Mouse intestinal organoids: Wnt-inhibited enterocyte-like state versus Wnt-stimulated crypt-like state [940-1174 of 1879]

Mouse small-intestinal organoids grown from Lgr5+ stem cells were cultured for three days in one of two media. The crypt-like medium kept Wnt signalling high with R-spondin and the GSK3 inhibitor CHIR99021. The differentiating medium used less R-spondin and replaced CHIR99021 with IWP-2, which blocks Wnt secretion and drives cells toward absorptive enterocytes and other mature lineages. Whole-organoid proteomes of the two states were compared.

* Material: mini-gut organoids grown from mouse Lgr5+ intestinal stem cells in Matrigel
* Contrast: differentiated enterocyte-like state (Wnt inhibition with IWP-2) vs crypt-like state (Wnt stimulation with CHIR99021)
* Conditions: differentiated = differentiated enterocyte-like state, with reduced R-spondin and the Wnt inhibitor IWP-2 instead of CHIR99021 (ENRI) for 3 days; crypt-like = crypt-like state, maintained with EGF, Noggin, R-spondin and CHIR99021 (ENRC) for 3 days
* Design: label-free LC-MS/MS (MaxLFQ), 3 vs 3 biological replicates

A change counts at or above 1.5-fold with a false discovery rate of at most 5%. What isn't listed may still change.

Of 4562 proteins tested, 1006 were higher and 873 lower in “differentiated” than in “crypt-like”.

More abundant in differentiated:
* Mocs2 – Molybdopterin synthase catalytic subunit | 2.4-fold, 3/3 agree
* Akr1a1 – Aldo-keto reductase family 1 member A1 | 2.4-fold, 3/3 agree
* Lmbrd1 – Lysosomal cobalamin transport escort protein LMBD1 | 2.4-fold, 3/3 agree
* Sh3gl2 – Endophilin-A1 | 2.4-fold, 3/3 agree
* Lzic – Protein LZIC | 2.4-fold, 3/3 agree
* P4hb – Protein disulfide-isomerase | 2.4-fold, 3/3 agree
* Golga4 – Golgin subfamily A member 4 | 2.4-fold, 3/3 agree
* Pcyt1a – Choline-phosphate cytidylyltransferase A | 2.4-fold, 3/3 agree
* Endog – Endonuclease G, mitochondrial | 2.4-fold, 3/3 agree
* Ppcs – Phosphopantothenate--cysteine ligase | 2.4-fold, 3/3 agree
* Coq9 – Ubiquinone biosynthesis protein COQ9, mitochondrial | 2.4-fold, 3/3 agree
* Ethe1 – Persulfide dioxygenase ETHE1, mitochondrial | 2.4-fold, 3/3 agree
* C2cd2l – Phospholipid transfer protein C2CD2L | 2.4-fold, 3/3 agree
* Ogdh – 2-oxoglutarate dehydrogenase complex component E1 | 2.4-fold, 3/3 agree
* Mgat3 – Beta-1,4-mannosyl-glycoprotein 4-beta-N-acetylglucosaminyltransferase | 2.4-fold, 3/3 agree
* Ahcyl1 – S-adenosylhomocysteine hydrolase-like protein 1 | 2.4-fold, 3/3 agree
* Papss1 – Bifunctional 3'-phosphoadenosine 5'-phosphosulfate synthase 1 | 2.4-fold, 3/3 agree
* Gstz1 – Maleylacetoacetate isomerase | 2.4-fold, 3/3 agree
* Ociad2 – OCIA domain-containing protein 2 | 2.4-fold, 3/3 agree
* Myh14 – Myosin-14 | 2.4-fold, 3/3 agree
* Camk1d – Calcium/calmodulin-dependent protein kinase type 1D | 2.4-fold, 3/3 agree
* Fcsk – L-fucose kinase | 2.4-fold, 3/3 agree
* Mgst3 – Glutathione S-transferase 3, mitochondrial | 2.4-fold, 3/3 agree
* Epn1 – Epsin-1 | 2.4-fold, 3/3 agree
* Eci2 – Enoyl-CoA delta isomerase 2 | 2.3-fold, 3/3 agree
* Plscr1 – Phospholipid scramblase 1 | 2.3-fold, 3/3 agree
* Akr7a2 – Aflatoxin B1 aldehyde reductase member 2 | 2.3-fold, 3/3 agree
* Tor1aip2 – Torsin-1A-interacting protein 2 | 2.3-fold, 3/3 agree
* Acadvl – Very long-chain specific acyl-CoA dehydrogenase, mitochondrial | 2.3-fold, 3/3 agree
* Vil1 – Villin-1 | 2.3-fold, 3/3 agree
* Nampt – Nicotinamide phosphoribosyltransferase | 2.3-fold, 3/3 agree
* Lypla1 – Acyl-protein thioesterase 1 | 2.3-fold, 3/3 agree
* Mvk – Mevalonate kinase | 2.3-fold, 3/3 agree
* Nhlrc3 – NHL repeat-containing protein 3 | 2.3-fold, 3/3 agree
* Vwa5a – von Willebrand factor A domain-containing protein 5A | 2.3-fold, 3/3 agree
* Vezt – Vezatin | 2.3-fold, 3/3 agree
* Eea1 – Early endosome antigen 1 | 2.3-fold, 3/3 agree
* Arhgap18 – Rho GTPase-activating protein 18 | 2.3-fold, 3/3 agree
* Dhrs4 – Dehydrogenase/reductase SDR family member 4 | 2.3-fold, 3/3 agree
* Hmgcl – Hydroxymethylglutaryl-CoA lyase, mitochondrial | 2.3-fold, 3/3 agree
* Golph3l – Golgi phosphoprotein 3-like | 2.3-fold, 3/3 agree
* Pi4ka – Phosphatidylinositol 4-kinase alpha | 2.3-fold, 3/3 agree
* H2-Q10 – H-2 class I histocompatibility antigen, Q10 alpha chain | 2.3-fold, 3/3 agree
* Hadhb – Trifunctional enzyme subunit beta, mitochondrial | 2.3-fold, 3/3 agree
* Ppm1a – Protein phosphatase 1A | 2.3-fold, 3/3 agree
* Etfdh – Electron transfer flavoprotein-ubiquinone oxidoreductase, mitochondrial | 2.3-fold, 3/3 agree
* Ilvbl – 2-hydroxyacyl-CoA lyase 2 | 2.3-fold, 3/3 agree
* Dtx3l – E3 ubiquitin-protein ligase DTX3L | 2.3-fold, 3/3 agree
* Ech1 – Delta(3,5)-Delta(2,4)-dienoyl-CoA isomerase, mitochondrial | 2.3-fold, 3/3 agree
* Gclc – Glutamate--cysteine ligase catalytic subunit | 2.3-fold, 3/3 agree
* Ampd3 – AMP deaminase 3 | 2.3-fold, 3/3 agree
* Abcd3 – ATP-binding cassette sub-family D member 3 | 2.3-fold, 3/3 agree
* Hsd3b3/Hsd3b6 – 3 beta-hydroxysteroid dehydrogenase/Delta 5-->4-isomerase type 3 | 2.3-fold, 3/3 agree
* Plin3 – Perilipin-3 | 2.2-fold, 3/3 agree
* Crot – Peroxisomal carnitine O-octanoyltransferase | 2.2-fold, 3/3 agree
* Prpsap1 – Phosphoribosyl pyrophosphate synthase-associated protein 1 | 2.2-fold, 3/3 agree
* Lpcat3 – Lysophospholipid acyltransferase 5 | 2.2-fold, 3/3 agree
* Lgals4 – Galectin-4 | 2.2-fold, 3/3 agree
* Sgpl1 – Sphingosine-1-phosphate lyase 1 | 2.2-fold, 3/3 agree
* Nadk2 – NAD kinase 2, mitochondrial | 2.2-fold, 3/3 agree
* Psmb10 – Proteasome subunit beta type-10 | 2.2-fold, 3/3 agree
* Grhpr – Glyoxylate reductase/hydroxypyruvate reductase | 2.2-fold, 3/3 agree
* Eci1 – Enoyl-CoA delta isomerase 1, mitochondrial | 2.2-fold, 3/3 agree
* Serpinb6 – Serpin B6 | 2.2-fold, 3/3 agree
* Nit1 – Deaminated glutathione amidase | 2.2-fold, 3/3 agree
* Pxn – Paxillin | 2.2-fold, 3/3 agree
* Mtch2 – Mitochondrial carrier homolog 2 | 2.2-fold, 3/3 agree
* Prkaa2 – 5'-AMP-activated protein kinase catalytic subunit alpha-2 | 2.2-fold, 3/3 agree
* Baiap2l2 – BAR/IMD domain-containing adapter protein 2-like 2 | 2.2-fold, 3/3 agree
* Synj2bp – Synaptojanin-2-binding protein | 2.2-fold, 3/3 agree
* Pcyt2 – Ethanolamine-phosphate cytidylyltransferase | 2.2-fold, 3/3 agree
* Vat1 – Synaptic vesicle membrane protein VAT-1 homolog | 2.2-fold, 3/3 agree
* Eps8l2 – Epidermal growth factor receptor kinase substrate 8-like protein 2 | 2.2-fold, 3/3 agree
* Ldlr – Low-density lipoprotein receptor | 2.2-fold, 3/3 agree
* Pmm2 – Phosphomannomutase 2 | 2.2-fold, 3/3 agree
* Adipor2 – Adiponectin receptor protein 2 | 2.2-fold, 3/3 agree
* Naip2 – Baculoviral IAP repeat-containing protein 1b | 2.2-fold, 3/3 agree
* Sqor – Sulfide:quinone oxidoreductase, mitochondrial | 2.2-fold, 3/3 agree
* Hadha – Trifunctional enzyme subunit alpha, mitochondrial | 2.2-fold, 3/3 agree
* Rfk – Riboflavin kinase | 2.2-fold, 3/3 agree
* Gfpt1 – Glutamine--fructose-6-phosphate aminotransferase [isomerizing] 1 | 2.2-fold, 3/3 agree
* Entpd7 – Ectonucleoside triphosphate diphosphohydrolase 7 | 2.2-fold, 3/3 agree
* Atp6v0a2 – V-type proton ATPase 116 kDa subunit a 2 | 2.2-fold, 3/3 agree
* Sec31a – Protein transport protein Sec31A | 2.2-fold, 3/3 agree
* Dock5 – Dedicator of cytokinesis protein 5 | 2.2-fold, 3/3 agree
* Prdx5 – Peroxiredoxin-5, mitochondrial | 2.2-fold, 3/3 agree
* Uap1l1 – UDP-N-acetylhexosamine pyrophosphorylase-like protein 1 | 2.2-fold, 3/3 agree
* Fam20b – Glycosaminoglycan xylosylkinase | 2.2-fold, 3/3 agree
* Ppa1 – Inorganic pyrophosphatase | 2.2-fold, 3/3 agree
* Psme1 – Proteasome activator complex subunit 1 | 2.2-fold, 3/3 agree
* Tmem253 – Transmembrane protein 253 | 2.2-fold, 3/3 agree
* Vps52 – Vacuolar protein sorting-associated protein 52 homolog | 2.2-fold, 3/3 agree
* Gmppb – Mannose-1-phosphate guanylyltransferase catalytic subunit beta | 2.1-fold, 3/3 agree
* Parp9 – Protein mono-ADP-ribosyltransferase PARP9 | 2.1-fold, 3/3 agree
* Dbi – Acyl-CoA-binding protein | 2.1-fold, 3/3 agree
* Abhd3 – Phospholipase ABHD3 | 2.1-fold, 3/3 agree
* Trim14 – Tripartite motif-containing protein 14 | 2.1-fold, 3/3 agree
* Hexa – Beta-hexosaminidase subunit alpha | 2.1-fold, 3/3 agree
* Etfa – Electron transfer flavoprotein subunit alpha, mitochondrial | 2.1-fold, 3/3 agree
* Acot8 – Acyl-coenzyme A thioesterase 8 | 2.1-fold, 3/3 agree
* Capn9 – Calpain-9 | 2.1-fold, 2/2 agree
* Gclm – Glutamate--cysteine ligase regulatory subunit | 2.1-fold, 3/3 agree
* Nipsnap3b – Protein NipSnap homolog 3B | 2.1-fold, 3/3 agree
* Gsta3 – Glutathione S-transferase A3 | 2.1-fold, 3/3 agree
* Abcc3 – ATP-binding cassette sub-family C member 3 | 2.1-fold, 3/3 agree
* Nadsyn1 – Glutamine-dependent NAD(+) synthetase | 2.1-fold, 3/3 agree
* Scamp1 – Secretory carrier-associated membrane protein 1 | 2.1-fold, 3/3 agree
* Gprin3 – G protein-regulated inducer of neurite outgrowth 3 | 2.1-fold, 3/3 agree
* Etfb – Electron transfer flavoprotein subunit beta | 2.1-fold, 3/3 agree
* Htatip2 – Protein HTATIP2 | 2.1-fold, 3/3 agree
* Pitpna – Phosphatidylinositol transfer protein alpha isoform | 2.1-fold, 3/3 agree
* Plcb3 – 1-phosphatidylinositol 4,5-bisphosphate phosphodiesterase beta-3 | 2.1-fold, 3/3 agree
* Pc – Pyruvate carboxylase, mitochondrial | 2.1-fold, 3/3 agree
* Slc44a4 – Choline transporter-like protein 4 | 2.1-fold, 3/3 agree
* Cdh17 – Cadherin-17 | 2.1-fold, 3/3 agree
* Sepsecs – O-phosphoseryl-tRNA(Sec) selenium transferase | 2.1-fold, 3/3 agree
* Nmes1 – Normal mucosa of esophagus-specific gene 1 protein | 2.1-fold, 3/3 agree

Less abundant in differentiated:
* Rtf2 – Replication termination factor 2 | 2-fold, 3/3 agree
* Rdh10 – Retinol dehydrogenase 10 | 1.9-fold, 3/3 agree
* Hspa1b/Hspa1a – Heat shock 70 kDa protein 1B | 1.9-fold, 3/3 agree
* Rbbp4 – Histone-binding protein RBBP4 | 1.9-fold, 3/3 agree
* Supt16h – FACT complex subunit SPT16 | 1.9-fold, 3/3 agree
* Kif20a – Kinesin-like protein KIF20A | 1.9-fold, 2/2 agree
* Ubqln2 – Ubiquilin-2 | 1.9-fold, 3/3 agree
* Npm1 – Nucleophosmin | 1.9-fold, 3/3 agree
* Rnaseh2b – Ribonuclease H2 subunit B | 1.9-fold, 3/3 agree
* Fosl2 – Fos-related antigen 2 | 1.9-fold, 3/3 agree
* Rbbp7 – Histone-binding protein RBBP7 | 1.9-fold, 3/3 agree
* Tma16 – Translation machinery-associated protein 16 | 1.9-fold, 3/3 agree
* Fhl2 – Four and a half LIM domains protein 2 | 1.9-fold, 3/3 agree
* Ythdf2 – YTH domain-containing family protein 2 | 1.9-fold, 3/3 agree
* Hmga1 – High mobility group protein HMG-I/HMG-Y | 1.9-fold, 3/3 agree
* H2aj/Hist1h2ap/Hist1h2ao/… – Histone H2A.J | 1.9-fold, 3/3 agree
* Hspa4l – Heat shock 70 kDa protein 4L | 1.9-fold, 3/3 agree
* Cpsf2 – Cleavage and polyadenylation specificity factor subunit 2 | 1.9-fold, 3/3 agree
* Rbm19 – Probable RNA-binding protein 19 | 1.9-fold, 3/3 agree
* Nhp2 – H/ACA ribonucleoprotein complex subunit 2 | 1.9-fold, 3/3 agree
* Wdr6 – tRNA (34-2'-O)-methyltransferase regulator WDR6 | 1.9-fold, 3/3 agree
* Pwp1 – Periodic tryptophan protein 1 homolog | 1.9-fold, 3/3 agree
* Nol9 – Polynucleotide 5'-hydroxyl-kinase NOL9 | 1.9-fold, 3/3 agree
* Nmral1 – NmrA-like family domain-containing protein 1 | 1.9-fold, 3/3 agree
* Kif11 – Kinesin-like protein KIF11 | 1.9-fold, 3/3 agree
* Prc1 – Protein regulator of cytokinesis 1 | 1.9-fold, 3/3 agree
* Ipo11 – Importin-11 | 1.9-fold, 3/3 agree
* Znrd2 – Protein ZNRD2 | 1.9-fold, 3/3 agree
* Hmgn2 – Non-histone chromosomal protein HMG-17 | 1.9-fold, 3/3 agree
* Pals2 – Protein PALS2 | 1.9-fold, 3/3 agree
* Psmg2 – Proteasome assembly chaperone 2 | 1.9-fold, 3/3 agree
* Nip7 – 60S ribosome subunit biogenesis protein NIP7 homolog | 1.9-fold, 3/3 agree
* Nceh1 – Neutral cholesterol ester hydrolase 1 | 1.9-fold, 3/3 agree
* Nucb2 – Nucleobindin-2 | 1.9-fold, 3/3 agree
* Rpusd4 – Pseudouridylate synthase RPUSD4, mitochondrial | 1.9-fold, 3/3 agree
* Rps19bp1 – Active regulator of SIRT1 | 1.9-fold, 3/3 agree
* Cbx5 – Chromobox protein homolog 5 | 1.9-fold, 3/3 agree
* Znf706 – Zinc finger protein 706 | 1.9-fold, 3/3 agree
* Dag1 – Dystroglycan 1 | 1.9-fold, 3/3 agree
* Dnajc2 – DnaJ homolog subfamily C member 2 | 1.9-fold, 3/3 agree
* Trip12 – E3 ubiquitin-protein ligase TRIP12 | 1.9-fold, 3/3 agree
* Shmt2 – Serine hydroxymethyltransferase, mitochondrial | 1.9-fold, 3/3 agree
* Nop58 – Nucleolar protein 58 | 1.9-fold, 3/3 agree
* Steep1 – STING ER exit protein | 1.9-fold, 3/3 agree
* Bspry – B box and SPRY domain-containing protein | 1.9-fold, 3/3 agree
* Wdhd1 – WD repeat and HMG-box DNA-binding protein 1 | 1.9-fold, 3/3 agree
* Map3k20 – Mitogen-activated protein kinase kinase kinase 20 | 1.9-fold, 3/3 agree
* Nudt5 – ADP-sugar pyrophosphatase | 1.9-fold, 3/3 agree
* Tcof1 – Treacle protein | 1.9-fold, 3/3 agree
* Dock7 – Dedicator of cytokinesis protein 7 | 1.9-fold, 3/3 agree
* Rcc2 – Protein RCC2 | 1.9-fold, 3/3 agree
* Strbp – Spermatid perinuclear RNA-binding protein | 1.9-fold, 3/3 agree
* Msto1 – Protein misato homolog 1 | 1.9-fold, 3/3 agree
* Ints4 – Integrator complex subunit 4 | 1.9-fold, 3/3 agree
* Slc2a1 – Solute carrier family 2, facilitated glucose transporter member 1 | 1.9-fold, 3/3 agree
* Wdr12 – Ribosome biogenesis protein WDR12 | 1.9-fold, 3/3 agree
* Lemd3 – Inner nuclear membrane protein Man1 | 1.9-fold, 3/3 agree
* Dkc1 – H/ACA ribonucleoprotein complex subunit DKC1 | 1.9-fold, 3/3 agree
* Ndufa4 – Cytochrome c oxidase subunit NDUFA4 | 1.9-fold, 3/3 agree
* Krt7 – Keratin, type II cytoskeletal 7 | 1.9-fold, 3/3 agree
* Gtpbp10 – GTP-binding protein 10 | 1.9-fold, 3/3 agree
* Nol7 – U3 small nucleolar RNA-associated protein NOL7 | 1.9-fold, 3/3 agree
* Hnrnpab – Heterogeneous nuclear ribonucleoprotein A/B | 1.9-fold, 3/3 agree
* Tomm7 – Mitochondrial import receptor subunit TOM7 homolog | 1.9-fold, 3/3 agree
* Smpd4 – Sphingomyelin phosphodiesterase 4 | 1.8-fold, 3/3 agree
* Cbx1 – Chromobox protein homolog 1 | 1.8-fold, 3/3 agree
* Septin2 – Septin-2 | 1.8-fold, 3/3 agree
* Tfrc – Transferrin receptor protein 1 | 1.8-fold, 3/3 agree
* Yif1b – Protein YIF1B | 1.8-fold, 3/3 agree
* Tmem209 – Transmembrane protein 209 | 1.8-fold, 3/3 agree
* Cfdp1 – Craniofacial development protein 1 | 1.8-fold, 3/3 agree
* Msh2 – DNA mismatch repair protein Msh2 | 1.8-fold, 3/3 agree
* Tubb5 – Tubulin beta-5 chain | 1.8-fold, 3/3 agree
* Ctc1 – CST complex subunit CTC1 | 1.8-fold, 3/3 agree
* Hid1 – Protein HID1 | 1.8-fold, 3/3 agree
* Ppp1r14b – Protein phosphatase 1 regulatory subunit 14B | 1.8-fold, 3/3 agree
* Dapk3 – Death-associated protein kinase 3 | 1.8-fold, 3/3 agree
* Smchd1 – Structural maintenance of chromosomes flexible hinge domain-containing protein 1 | 1.8-fold, 3/3 agree
* Ints2 – Integrator complex subunit 2 | 1.8-fold, 3/3 agree
* Pdk3 – [Pyruvate dehydrogenase (acetyl-transferring)] kinase isozyme 3, mitochondrial | 1.8-fold, 3/3 agree
* Smarcb1 – SWI/SNF-related matrix-associated actin-dependent regulator of chromatin subfamily B member 1 | 1.8-fold, 3/3 agree
* Rexo4 – RNA exonuclease 4 | 1.8-fold, 2/2 agree
* Tmem87a – Transmembrane protein 87A | 1.8-fold, 3/3 agree
* Cfl1 – Cofilin-1 | 1.8-fold, 3/3 agree
* Ktn1 – Kinectin | 1.8-fold, 3/3 agree
* Nfib – Nuclear factor 1 B-type | 1.8-fold, 3/3 agree
* Pml – Protein PML | 1.8-fold, 3/3 agree
* Abcf2 – ATP-binding cassette sub-family F member 2 | 1.8-fold, 3/3 agree
* Morf4l1 – Mortality factor 4-like protein 1 | 1.8-fold, 3/3 agree
* Nono – Non-POU domain-containing octamer-binding protein | 1.8-fold, 3/3 agree
* Nol6 – Nucleolar protein 6 | 1.8-fold, 3/3 agree
* Vrk1 – Serine/threonine-protein kinase VRK1 | 1.8-fold, 3/3 agree
* Ccdc124 – Coiled-coil domain-containing protein 124 | 1.8-fold, 3/3 agree
* Pgs1 – CDP-diacylglycerol--glycerol-3-phosphate 3-phosphatidyltransferase, mitochondrial | 1.8-fold, 3/3 agree
* Rbm42 – RNA-binding protein 42 | 1.8-fold, 3/3 agree
* Nbeal2 – Neurobeachin-like protein 2 | 1.8-fold, 3/3 agree
* Degs2 – Sphingolipid delta(4)-desaturase/C4-monooxygenase DES2 | 1.8-fold, 3/3 agree
* Ctps1 – CTP synthase 1 | 1.8-fold, 3/3 agree
* Cetn2/Cetn1 – Centrin-2 | 1.8-fold, 3/3 agree
* Parp1 – Poly [ADP-ribose] polymerase 1 | 1.8-fold, 3/3 agree
* Fabp5 – Fatty acid-binding protein 5 | 1.8-fold, 3/3 agree
* Pold1 – DNA polymerase delta catalytic subunit | 1.8-fold, 3/3 agree
* Ilf3 – Interleukin enhancer-binding factor 3 | 1.8-fold, 3/3 agree
* Ptma – Prothymosin alpha | 1.8-fold, 3/3 agree
* Snrpd3 – Small nuclear ribonucleoprotein Sm D3 | 1.8-fold, 3/3 agree
* Ripk3 – Receptor-interacting serine/threonine-protein kinase 3 | 1.8-fold, 3/3 agree
* G3bp1 – Ras GTPase-activating protein-binding protein 1 | 1.8-fold, 3/3 agree
* Srpk1 – SRSF protein kinase 1 | 1.8-fold, 3/3 agree
* Mcmbp – Mini-chromosome maintenance complex-binding protein | 1.8-fold, 3/3 agree
* IntS13 – Integrator complex subunit 13 | 1.8-fold, 3/3 agree
* Pin1 – Peptidyl-prolyl cis-trans isomerase NIMA-interacting 1 | 1.8-fold, 3/3 agree
* Pelp1 – Proline-, glutamic acid- and leucine-rich protein 1 | 1.8-fold, 3/3 agree
* Pdp1 – [Pyruvate dehydrogenase [acetyl-transferring]]-phosphatase 1, mitochondrial | 1.8-fold, 3/3 agree
* Caprin1 – Caprin-1 | 1.8-fold, 3/3 agree
* Ddx5 – Probable ATP-dependent RNA helicase DDX5 | 1.8-fold, 3/3 agree
* Thoc1 – THO complex subunit 1 | 1.8-fold, 3/3 agree
* Rexo2 – Oligoribonuclease, mitochondrial | 1.8-fold, 3/3 agree
* Nudc – Nuclear migration protein nudC | 1.8-fold, 3/3 agree